**Canis lupus CAPN2 (Calcium-activated neutral proteinase 2) [F1PMS4]**

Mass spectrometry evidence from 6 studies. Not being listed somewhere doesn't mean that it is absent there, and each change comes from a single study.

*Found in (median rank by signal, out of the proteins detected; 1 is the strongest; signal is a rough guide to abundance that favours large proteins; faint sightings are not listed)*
  mammary tumor  rank 270 of 2000 (1 study)
  endothelial colony-forming cells  rank 530 of 7200 (1 study)
  MDCK cells (Canis lupus familiaris with Influenza A virus)  rank 400 of 1300 (1 study)
  SI-6 cells (Canis lupus familiaris with Influenza A virus)  rank 420 of 1300 (1 study)

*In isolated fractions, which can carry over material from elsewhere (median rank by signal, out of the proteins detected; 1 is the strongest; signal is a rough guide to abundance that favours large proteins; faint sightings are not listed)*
  adipose-derived mesenchymal stem cells, culture medium  rank 170 of 770 (1 study)
  proximal colon, mucus  rank 860 of 3200 (1 study)

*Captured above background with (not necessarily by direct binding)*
  claudin 10b pull-down vs GFP alone [anti-GFP pull-downs from MDCK-C7 cells expressing tagged human claudins or GFP]: quantified only in Claudin 10b (n=4)